Title: Canis lupus CSNK1G1 (Peptidyl-prolyl cis-trans isomerase)

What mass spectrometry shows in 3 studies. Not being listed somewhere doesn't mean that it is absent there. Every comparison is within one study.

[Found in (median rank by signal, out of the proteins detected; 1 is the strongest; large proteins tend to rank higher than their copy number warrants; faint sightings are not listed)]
* MDCK cells (Canis lupus familiaris with Influenza A virus)  no. 55 of 1300 (1 study)
* SI-6 cells (Canis lupus familiaris with Influenza A virus)  no. 57 of 1300 (1 study)
* mammary tumor  no. 460 of 2000 (1 study)

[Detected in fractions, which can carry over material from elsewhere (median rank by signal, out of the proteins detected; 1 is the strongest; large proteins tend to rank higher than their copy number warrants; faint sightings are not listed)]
* ileum, mucus  no. 81 of 3100 (1 study)
* jejunum, mucus  no. 160 of 3500 (1 study)
* cecum, mucus  no. 140 of 2700 (1 study)
* duodenum, mucus  no. 160 of 3300 (1 study)
* distal colon, mucus  no. 200 of 3600 (1 study)
* proximal colon, mucus  no. 210 of 3200 (1 study)